Title: Arabidopsis thaliana Non-specific phospholipase C4 (NPC4)

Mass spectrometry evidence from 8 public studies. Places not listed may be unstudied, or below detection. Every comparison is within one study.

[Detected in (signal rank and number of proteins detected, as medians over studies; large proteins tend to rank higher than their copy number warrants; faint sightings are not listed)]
root — #2400 of 4700 (4 studies, 560 to 3200)
whole plant — #3700 of 10000 (1 study)
seed — #4800 of 7800 (1 study)

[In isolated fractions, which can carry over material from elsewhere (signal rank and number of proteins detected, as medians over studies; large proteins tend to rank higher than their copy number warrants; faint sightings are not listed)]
root, plasma membrane — #840 of 4800 (1 study)

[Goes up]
nitrogen starvation vs control with nitrogen, in atg7 knockout — Arabidopsis thaliana plants — quantified only in atg7 N starvation (n=4)

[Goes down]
48 h phosphate resupply vs continued phosphate starvation — roots of Arabidopsis thaliana seedlings — 2.8-fold (n=4)
48 h phosphate resupply vs continued phosphate starvation — shoots of Arabidopsis thaliana seedlings — 2.7-fold (n=4)